**Dclk3, Serine/threonine-protein kinase DCLK3, Mus musculus**

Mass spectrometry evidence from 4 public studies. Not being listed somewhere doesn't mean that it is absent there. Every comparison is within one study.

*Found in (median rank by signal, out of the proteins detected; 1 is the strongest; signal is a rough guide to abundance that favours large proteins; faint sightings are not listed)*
- cortical GFP-negative cells | no. 470 of 3200 (1 study)
- striatum | no. 3900 of 8800 (1 study)
- podocytes | no. 5000 of 7400 (1 study)

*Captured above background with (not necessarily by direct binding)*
- biotinylated proteins captured from hippocampal CA1 pyramidal neurons of mice; PSD95 intrabody-TurboID vs control TurboID: quantified only in PSD95-TurboID (n=4)
- biotinylated proteins captured from hippocampal CA1 pyramidal neurons of mice; Homer1 intrabody-TurboID vs control TurboID: quantified only in Homer1-TurboID (n=4)